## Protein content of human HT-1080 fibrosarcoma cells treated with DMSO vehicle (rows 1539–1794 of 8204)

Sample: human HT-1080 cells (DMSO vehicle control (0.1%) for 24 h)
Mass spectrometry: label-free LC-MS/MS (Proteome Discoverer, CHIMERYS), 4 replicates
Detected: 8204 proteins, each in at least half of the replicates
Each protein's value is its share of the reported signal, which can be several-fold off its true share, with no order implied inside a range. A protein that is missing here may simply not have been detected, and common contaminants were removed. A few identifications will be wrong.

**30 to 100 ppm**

| gene | accession | protein name |
| --- | --- | --- |
| AAAS | Q9NRG9 | Aladin |
| ABCC1 | P33527 | Multidrug resistance-associated protein 1 |
| ACAT2 | Q9BWD1 | Acetyl-CoA acetyltransferase, cytosolic |
| ACP1 | P24666 | Low molecular weight phosphotyrosine protein phosphatase |
| ADD1 | P35611 | Alpha-adducin |
| AGRN | O00468 | Agrin |
| AIP | O00170 | AH receptor-interacting protein |
| AKAP1 | Q92667 | A-kinase anchor protein 1, mitochondrial |
| ALCAM | Q13740 | CD166 antigen |
| ALDH3A2 | P51648 | Aldehyde dehydrogenase family 3 member A2 |
| ANLN | Q9NQW6 | Anillin |
| ANP32E | Q9BTT0 | Acidic leucine-rich nuclear phosphoprotein 32 family member E |
| ARAP1 | Q96P48 | Arf-GAP with Rho-GAP domain, ANK repeat and PH domain-containing protein 1 |
| ARHGAP29 | Q52LW3 | Rho GTPase-activating protein 29 |
| ARL6IP5 | O75915 | PRA1 family protein 3 |
| ARPC5 | O15511 | Actin-related protein 2/3 complex subunit 5 |
| ATG3 | Q9NT62 | Ubiquitin-like-conjugating enzyme ATG3 |
| ATP13A3 | Q9H7F0 | Polyamine-transporting ATPase 13A3 |
| ATR | Q13535 | Serine/threonine-protein kinase ATR |
| ATXN2 | Q99700 | Ataxin-2 |
| AXL | P30530 | Tyrosine-protein kinase receptor UFO |
| BAZ1A | Q9NRL2 | Bromodomain adjacent to zinc finger domain protein 1A |
| BAZ2A | Q9UIF9 | Bromodomain adjacent to zinc finger domain protein 2A |
| BCAT1 | P54687 | Branched-chain-amino-acid aminotransferase, cytosolic |
| BCCIP | Q9P287 | BRCA2 and CDKN1A-interacting protein |
| BICD2 | Q8TD16 | Protein bicaudal D homolog 2 |
| BPTF | Q12830 | Nucleosome-remodeling factor subunit BPTF |
| CD109 | Q6YHK3 | CD109 antigen |
| CD151 | P48509 | CD151 antigen |
| CDC40 | O60508 | Pre-mRNA-processing factor 17 |
| CDH2 | P19022 | Cadherin-2 |
| CDV3 | Q9UKY7 | Protein CDV3 homolog |
| CEPT1 | Q9Y6K0 | Choline/ethanolaminephosphotransferase 1 |
| CFL2 | Q9Y281 | Cofilin-2 |
| CHAMP1 | Q96JM3 | Chromosome alignment-maintaining phosphoprotein 1 |
| CHD1 | O14646 | Chromodomain-helicase-DNA-binding protein 1 |
| CHP1 | Q99653 | Calcineurin B homologous protein 1 |
| CIAPIN1 | Q6FI81 | Anamorsin |
| CIT | O14578 | Citron Rho-interacting kinase |
| CLASP1 | Q7Z460 | CLIP-associating protein 1 |
| CLPP | Q16740 | ATP-dependent Clp protease proteolytic subunit, mitochondrial |
| CLTA | P09496 | Clathrin light chain A |
| CMPK1 | P30085 | UMP-CMP kinase |
| COPS6 | Q7L5N1 | COP9 signalosome complex subunit 6 |
| COX5B | P10606 | Cytochrome c oxidase subunit 5B, mitochondrial |
| CRKL | P46109 | Crk-like protein |
| CTSA | P10619 | Lysosomal protective protein |
| CTSZ | Q9UBR2 | Cathepsin Z |
| DDB2 | Q92466 | DNA damage-binding protein 2 |
| DENR | O43583 | Density-regulated protein |
| DHCR24 | Q15392 | Delta(24)-sterol reductase |
| DNAJB6 | O75190 | DnaJ homolog subfamily B member 6 |
| DNM2 | P50570 | Dynamin-2 |
| DYSF | O75923 | Dysferlin |
| ECI2 | O75521 | Enoyl-CoA delta isomerase 2 |
| EEF1A2 | Q05639 | Elongation factor 1-alpha 2 |
| EFEMP1 | Q12805 | EGF-containing fibulin-like extracellular matrix protein 1 |
| EHBP1L1 | Q8N3D4 | EH domain-binding protein 1-like protein 1 |
| EIF3J | O75822 | Eukaryotic translation initiation factor 3 subunit J |
| ELOC | Q15369 | Elongin-C |
| ELP1 | O95163 | Elongator complex protein 1 |
| ELP3 | Q9H9T3 | Elongator complex protein 3 |
| ENDOD1 | O94919 | Endonuclease domain-containing 1 protein |
| EPS8 | Q12929 | Epidermal growth factor receptor kinase substrate 8 |
| ERGIC1 | Q969X5 | Endoplasmic reticulum-Golgi intermediate compartment protein 1 |
| ESF1 | Q9H501 | ESF1 homolog |
| EXOC4 | Q96A65 | Exocyst complex component 4 |
| EXOSC4 | Q9NPD3 | Exosome complex component RRP41 |
| EXOSC6 | Q5RKV6 | Exosome complex component MTR3 |
| EXOSC7 | Q15024 | Exosome complex component RRP42 |
| EXOSC8 | Q96B26 | Exosome complex component RRP43 |
| EXOSC9 | Q06265 | Exosome complex component RRP45 |
| FABP5 | Q01469 | Fatty acid-binding protein 5 |
| FAF1 | Q9UNN5 | FAS-associated factor 1 |
| FAM3C | Q92520 | Protein FAM3C |
| FASTKD5 | Q7L8L6 | FAST kinase domain-containing protein 5, mitochondrial |
| FHL1 | Q13642 | Four and a half LIM domains protein 1 |
| FHL2 | Q14192 | Four and a half LIM domains protein 2 |
| FKBP2 | P26885 | Peptidyl-prolyl cis-trans isomerase FKBP2 |
| FKBP3 | Q00688 | Peptidyl-prolyl cis-trans isomerase FKBP3 |
| FLOT1 | O75955 | Flotillin-1 |
| GBA1 | P04062 | Lysosomal acid glucosylceramidase |
| GDI1 | P31150 | Rab GDP dissociation inhibitor alpha |
| GGH | Q92820 | Gamma-glutamyl hydrolase |
| GLB1 | P16278 | Beta-galactosidase |
| GLOD4 | Q9HC38 | Glyoxalase domain-containing protein 4 |
| GNB2 | P62879 | Guanine nucleotide-binding protein G(I)/G(S)/G(T) subunit beta-2 |
| GSDME | O60443 | Gasdermin-E |
| GSN | P06396 | Gelsolin |
| GTF2F2 | P13984 | General transcription factor IIF subunit 2 |
| HADH | Q16836 | Hydroxyacyl-coenzyme A dehydrogenase, mitochondrial |
| HAT1 | O14929 | Histone acetyltransferase type B catalytic subunit |
| HCCS | P53701 | Holocytochrome c-type synthase |
| HSDL2 | Q6YN16 | Hydroxysteroid dehydrogenase-like protein 2 |
| IDH2 | P48735 | Isocitrate dehydrogenase [NADP], mitochondrial |
| IMP4 | Q96G21 | U3 small nucleolar ribonucleoprotein protein IMP4 |
| ITPRID2 | P28290 | Protein ITPRID2 |
| KDM3A | Q9Y4C1 | Lysine-specific demethylase 3A |
| KIF11 | P52732 | Kinesin-like protein KIF11 |
| LAMA5 | O15230 | Laminin subunit alpha-5 |
| LANCL1 | O43813 | Glutathione S-transferase LANCL1 |
| LIG1 | P18858 | DNA ligase 1 |
| LPP | Q93052 | Lipoma-preferred partner |
| LRBA | P50851 | Lipopolysaccharide-responsive and beige-like anchor protein |
| LRP1 | Q07954 | Prolow-density lipoprotein receptor-related protein 1 |
| LTN1 | O94822 | E3 ubiquitin-protein ligase listerin |
| MAK16 | Q9BXY0 | Protein MAK16 homolog |
| MAP4K4 | O95819 | Mitogen-activated protein kinase kinase kinase kinase 4 |
| MCCC2 | Q9HCC0 | Methylcrotonoyl-CoA carboxylase beta chain, mitochondrial |
| MCMBP | Q9BTE3 | Mini-chromosome maintenance complex-binding protein |
| ME1 | P48163 | NADP-dependent malic enzyme |
| MMS19 | Q96T76 | MMS19 nucleotide excision repair protein homolog |
| MMUT | P22033 | Methylmalonyl-CoA mutase, mitochondrial |
| MPDU1 | O75352 | Mannose-P-dolichol utilization defect 1 protein |
| MRPL1 | Q9BYD6 | Large ribosomal subunit protein uL1m |
| MRPL12 | P52815 | Large ribosomal subunit protein bL12m |
| MRPL24 | Q96A35 | Large ribosomal subunit protein uL24m |
| MRPL37 | Q9BZE1 | Large ribosomal subunit protein mL37 |
| MRPL39 | Q9NYK5 | Large ribosomal subunit protein mL39 |
| MRPL45 | Q9BRJ2 | Large ribosomal subunit protein mL45 |
| MRPS34 | P82930 | Small ribosomal subunit protein mS34 |
| MRPS7 | Q9Y2R9 | Small ribosomal subunit protein uS7m |
| NAA10 | P41227 | N-alpha-acetyltransferase 10 |
| NCAPG | Q9BPX3 | Condensin complex subunit 3 |
| NDRG1 | Q92597 | Protein NDRG1 |
| NDUFA13 | Q9P0J0 | NADH dehydrogenase [ubiquinone] 1 alpha subcomplex subunit 13 |
| NDUFV1 | P49821 | NADH dehydrogenase [ubiquinone] flavoprotein 1, mitochondrial |
| NECTIN2 | Q92692 | Nectin-2 |
| NEDD8 | Q15843 | Ubiquitin-like protein NEDD8 |
| NIPBL | Q6KC79 | Nipped-B-like protein |
| NNMT | P40261 | Nicotinamide N-methyltransferase |
| NNT | Q13423 | NAD(P) transhydrogenase, mitochondrial |
| NOB1 | Q9ULX3 | RNA-binding protein NOB1 |
| NOC4L | Q9BVI4 | Nucleolar complex protein 4 homolog |
| NOP16 | Q9Y3C1 | Nucleolar protein 16 |
| NPLOC4 | Q8TAT6 | Nuclear protein localization protein 4 homolog |
| NPTN | Q9Y639 | Neuroplastin |
| NSD2 | O96028 | Histone-lysine N-methyltransferase NSD2 |
| NUFIP2 | Q7Z417 | FMR1-interacting protein NUFIP2 |
| OXCT1 | P55809 | Succinyl-CoA:3-ketoacid coenzyme A transferase 1, mitochondrial |
| PACSIN2 | Q9UNF0 | Protein kinase C and casein kinase substrate in neurons protein 2 |
| PALLD | Q8WX93 | Palladin |
| PALS2 | Q9NZW5 | Protein PALS2 |
| PCK2 | Q16822 | Phosphoenolpyruvate carboxykinase [GTP], mitochondrial |
| PCMT1 | P22061 | Protein-L-isoaspartate(D-aspartate) O-methyltransferase |
| PCNP | Q8WW12 | PEST proteolytic signal-containing nuclear protein |
| PDCD10 | Q9BUL8 | Programmed cell death protein 10 |
| PDP1 | Q9P0J1 | [Pyruvate dehydrogenase [acetyl-transferring]]-phosphatase 1, mitochondrial |
| PHF5A | Q7RTV0 | PHD finger-like domain-containing protein 5A |
| PHLDB2 | Q86SQ0 | Pleckstrin homology-like domain family B member 2 |
| PICALM | Q13492 | Phosphatidylinositol-binding clathrin assembly protein |
| PKN2 | Q16513 | Serine/threonine-protein kinase N2 |
| PLCG1 | P19174 | 1-phosphatidylinositol 4,5-bisphosphate phosphodiesterase gamma-1 |
| PLK1 | P53350 | Serine/threonine-protein kinase PLK1 |
| PLRG1 | O43660 | Pleiotropic regulator 1 |
| PLXNA1 | Q9UIW2 | Plexin-A1 |
| PODXL | O00592 | Podocalyxin |
| POGLUT3 | Q7Z4H8 | Protein O-glucosyltransferase 3 |
| POLR2E | P19388 | DNA-directed RNA polymerases I, II, and III subunit RPABC1 |
| PPAT | Q06203 | Amidophosphoribosyltransferase |
| PPIG | Q13427 | Peptidyl-prolyl cis-trans isomerase G |
| PPME1 | Q9Y570 | Protein phosphatase methylesterase 1 |
| PPP1CA | P62136 | Serine/threonine-protein phosphatase PP1-alpha catalytic subunit |
| PPP1R18 | Q6NYC8 | Phostensin |
| PPP1R7 | Q15435 | Protein phosphatase 1 regulatory subunit 7 |
| PPP1R9B | Q96SB3 | Neurabin-2 |
| PPP2R2A | P63151 | Serine/threonine-protein phosphatase 2A 55 kDa regulatory subunit B alpha isoform |
| PPP3CA | Q08209 | Protein phosphatase 3 catalytic subunit alpha |
| PPP4R3A | Q6IN85 | Serine/threonine-protein phosphatase 4 regulatory subunit 3A |
| PPP5C | P53041 | Serine/threonine-protein phosphatase 5 |
| PSMB4 | P28070 | Proteasome subunit beta type-4 |
| PSME4 | Q14997 | Proteasome activator complex subunit 4 |
| PTGFRN | Q9P2B2 | Prostaglandin F2 receptor negative regulator |
| RAB13 | P51153 | Ras-related protein Rab-13 |
| RAB32 | Q13637 | Ras-related protein Rab-32 |
| RAB3GAP1 | Q15042 | Rab3 GTPase-activating protein catalytic subunit |
| RAB3GAP2 | Q9H2M9 | Rab3 GTPase-activating protein non-catalytic subunit |
| RAE1 | P78406 | mRNA export factor RAE1 |
| RAP2B | P61225 | Ras-related protein Rap-2b |
| RAVER1 | Q8IY67 | Ribonucleoprotein PTB-binding 1 |
| RBM15 | Q96T37 | RNA-binding protein 15 |
| RCL1 | Q9Y2P8 | RNA 3'-terminal phosphate cyclase-like protein |
| RDH11 | Q8TC12 | Retinol dehydrogenase 11 |
| REXO2 | Q9Y3B8 | Oligoribonuclease, mitochondrial |
| RHEB | Q15382 | GTP-binding protein Rheb |
| RIC8A | Q9NPQ8 | Chaperone Ric-8A |
| RPL22L1 | Q6P5R6 | Ribosomal protein eL22-like |
| RPL37A | P61513 | Large ribosomal subunit protein eL43 |
| RPL7L1 | Q6DKI1 | Ribosomal protein uL30-like |
| RPS4Y1 | P22090 | Small ribosomal subunit protein eS4, Y isoform 1 |
| RRAS2 | P62070 | Ras-related protein R-Ras2 |
| RRP8 | O43159 | Ribosomal RNA-processing protein 8 |
| RRP9 | O43818 | U3 small nucleolar RNA-interacting protein 2 |
| SAP18 | O00422 | Histone deacetylase complex subunit SAP18 |
| SDAD1 | Q9NVU7 | Protein SDA1 homolog |
| SEC13 | P55735 | Protein SEC13 homolog |
| SH3GL1 | Q99961 | Endophilin-A2 |
| SKIC2 | Q15477 | Superkiller complex protein 2 |
| SKP1 | P63208 | S-phase kinase-associated protein 1 |
| SLC25A1 | P53007 | Tricarboxylate transport protein, mitochondrial |
| SLC25A12 | O75746 | Electrogenic aspartate/glutamate antiporter SLC25A12, mitochondrial |
| SLC25A15 | Q9Y619 | Mitochondrial ornithine transporter 1 |
| SLC30A1 | Q9Y6M5 | Proton-coupled zinc antiporter SLC30A1 |
| SLC4A7 | Q9Y6M7 | Sodium bicarbonate cotransporter 3 |
| SLIRP | Q9GZT3 | SRA stem-loop-interacting RNA-binding protein, mitochondrial |
| SMARCA1 | P28370 | SWI/SNF-related matrix-associated actin-dependent regulator of chromatin subfamily A member 1 |
| SMARCB1 | Q12824 | SWI/SNF-related matrix-associated actin-dependent regulator of chromatin subfamily B member 1 |
| SMARCD2 | Q92925 | SWI/SNF-related matrix-associated actin-dependent regulator of chromatin subfamily D member 2 |
| SMARCE1 | Q969G3 | SWI/SNF-related matrix-associated actin-dependent regulator of chromatin subfamily E member 1 |
| SMPD4 | Q9NXE4 | Sphingomyelin phosphodiesterase 4 |
| SNRPB2 | P08579 | U2 small nuclear ribonucleoprotein B'' |
| SNX1 | Q13596 | Sorting nexin-1 |
| SNX6 | Q9UNH7 | Sorting nexin-6 |
| SPATS2L | Q9NUQ6 | SPATS2-like protein |
| SPCS3 | P61009 | Signal peptidase complex subunit 3 |
| SPECC1L | Q69YQ0 | Cytospin-A |
| SPTLC2 | O15270 | Serine palmitoyltransferase 2 |
| SUCLG1 | P53597 | Succinate--CoA ligase [ADP/GDP-forming] subunit alpha, mitochondrial |
| SUGP2 | Q8IX01 | SURP and G-patch domain-containing protein 2 |
| SUMO1 | P63165 | Small ubiquitin-related modifier 1 |
| SWAP70 | Q9UH65 | Switch-associated protein 70 |
| SYNJ2BP | P57105 | Synaptojanin-2-binding protein |
| TBCA | O75347 | Tubulin-specific chaperone A |
| TBCB | Q99426 | Tubulin-folding cofactor B |
| TBL1XR1 | Q9BZK7 | F-box-like/WD repeat-containing protein TBL1XR1 |
| THOC5 | Q13769 | THO complex subunit 5 |
| THOC6 | Q86W42 | THO complex subunit 6 |
| THOP1 | P52888 | Thimet oligopeptidase |
| TMED5 | Q9Y3A6 | Transmembrane emp24 domain-containing protein 5 |
| TMEM30A | Q9NV96 | Cell cycle control protein 50A |
| TNS3 | Q68CZ2 | Tensin-3 |
| TRIO | O75962 | Triple functional domain protein |
| TRIP6 | Q15654 | Thyroid receptor-interacting protein 6 |
| TXLNA | P40222 | Alpha-taxilin |
| TXNDC17 | Q9BRA2 | Thioredoxin domain-containing protein 17 |
| UBE2V1 | Q13404 | Ubiquitin-conjugating enzyme E2 variant 1 |
| UBE3A | Q05086 | Ubiquitin-protein ligase E3A |
| UCHL3 | P15374 | Ubiquitin carboxyl-terminal hydrolase isozyme L3 |
| UFD1 | Q92890 | Ubiquitin recognition factor in ER-associated degradation protein 1 |
| USP36 | Q9P275 | Ubiquitin carboxyl-terminal hydrolase 36 |
| USP47 | Q96K76 | Ubiquitin carboxyl-terminal hydrolase 47 |
| USP9X | Q93008 | Ubiquitin carboxyl-terminal hydrolase 9X |
| VAPB | O95292 | Vesicle-associated membrane protein-associated protein B/C |
| VIRMA | Q69YN4 | Protein virilizer homolog |
| VPS45 | Q9NRW7 | Vacuolar protein sorting-associated protein 45 |
| VWA8 | A3KMH1 | von Willebrand factor A domain-containing protein 8 |
| WAPL | Q7Z5K2 | Wings apart-like protein homolog |
| WDR43 | Q15061 | WD repeat-containing protein 43 |
| WDR5 | P61964 | WD repeat-containing protein 5 |
| WNK1 | Q9H4A3 | Serine/threonine-protein kinase WNK1 |
| XPNPEP1 | Q9NQW7 | Xaa-Pro aminopeptidase 1 |
| XRN1 | Q8IZH2 | 5'-3' exoribonuclease 1 |
| XXYLT1 | Q8NBI6 | Xyloside xylosyltransferase 1 |
| YARS2 | Q9Y2Z4 | Tyrosine--tRNA ligase, mitochondrial |
| ZC3H14 | Q6PJT7 | Zinc finger CCCH domain-containing protein 14 |
| ZNFX1 | Q9P2E3 | NFX1-type zinc finger-containing protein 1 |